**pab1 (Polyadenylate-binding protein, cytoplasmic and nuclear) in Schizosaccharomyces pombe [P31209]**

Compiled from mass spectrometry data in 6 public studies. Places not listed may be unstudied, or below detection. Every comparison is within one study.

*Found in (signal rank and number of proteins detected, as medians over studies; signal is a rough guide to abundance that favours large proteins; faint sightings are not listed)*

• cultured cells: #62 of 1800 (4 studies, 21 to 88)

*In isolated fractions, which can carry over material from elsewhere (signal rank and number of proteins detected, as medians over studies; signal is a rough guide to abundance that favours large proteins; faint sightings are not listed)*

• cultured cells, culture medium: #100 of 2800 (1 study)

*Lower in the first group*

• phosphate-free medium for 8 h vs before starvation — Schizosaccharomyces pombe whole-cell lysates — 1.6-fold
• phosphate-free medium for 12 h vs before starvation — Schizosaccharomyces pombe whole-cell lysates — 1.8-fold
• phosphate-free medium for 24 h vs before starvation — Schizosaccharomyces pombe whole-cell lysates — 2.3-fold
• phosphate starvation for 12 h vs phosphate-replete medium — culture medium of Schizosaccharomyces pombe cells grown in defined synthetic medium for 12 h — 2.2-fold (n=3)